## RHTO_01714 (Long-chain fatty alcohol oxidase, FAO1), Rhodotorula toruloides

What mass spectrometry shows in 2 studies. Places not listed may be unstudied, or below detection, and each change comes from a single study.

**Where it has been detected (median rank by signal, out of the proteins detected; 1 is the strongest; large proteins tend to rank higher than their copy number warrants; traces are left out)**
  cultured cells | no. 1800 of 3000 (2 studies, 1500 to 2200)

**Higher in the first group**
  adapted strain with 20 mmol/L H2O2 (171 h) vs parental strain without H2O2 (168 h), both in late stationary phase [Rhodotorula toruloides cells grown on xylose in batch bioreactors]: 4.5-fold (n=3)

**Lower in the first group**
  168 h late stationary phase vs 48 h exponential phase [Rhodotorula toruloides cells grown on xylose in batch bioreactors]: 3.1-fold (n=3)